Title: PF3D7_1035000 – U2 snRNA/tRNA pseudouridine synthase, putative in Plasmodium falciparum

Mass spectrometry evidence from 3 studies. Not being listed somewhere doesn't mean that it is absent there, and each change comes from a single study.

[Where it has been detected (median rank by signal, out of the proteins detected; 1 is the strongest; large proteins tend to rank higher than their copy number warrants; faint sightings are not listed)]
asexual blood stage (Plasmodium falciparum with Homo sapiens): no. 3100 of 5900 (1 study)
cultured cells: no. 2400 of 3700 (1 study)
gametocytes: no. 3100 of 4700 (1 study)

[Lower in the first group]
GID1 knockout vs wild type — Plasmodium falciparum parasites in cultured human red blood cells, whole cell lysate — 4.8x (n=5)